## tcg1, Single-stranded TG1-3 DNA-binding protein, Schizosaccharomyces pombe

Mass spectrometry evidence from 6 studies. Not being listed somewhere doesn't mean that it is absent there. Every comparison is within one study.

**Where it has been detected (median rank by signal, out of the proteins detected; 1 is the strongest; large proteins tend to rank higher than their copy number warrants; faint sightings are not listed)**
- cultured cells [rank 360 of 1800 (4 studies, 170 to 530)]

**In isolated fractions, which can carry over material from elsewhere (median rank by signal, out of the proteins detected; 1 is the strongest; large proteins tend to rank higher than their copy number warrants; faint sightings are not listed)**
- cultured cells, culture medium [rank 160 of 2800 (1 study)]

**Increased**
- thiamine (4 h, slp1 repression) vs 0 h [fission yeast p41-nmt1:slp1 cells grown in EMM]: 1.9× (n=4)
- thiamine (5 h, slp1 repression) vs 0 h [fission yeast p41-nmt1:slp1 cells grown in EMM]: 2.1× (n=4)
- thiamine (6 h, slp1 repression) vs 0 h [fission yeast p41-nmt1:slp1 cells grown in EMM]: 2.2× (n=4)

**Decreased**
- phosphate-free medium for 24 h vs before starvation [Schizosaccharomyces pombe whole-cell lysates]: 1.4×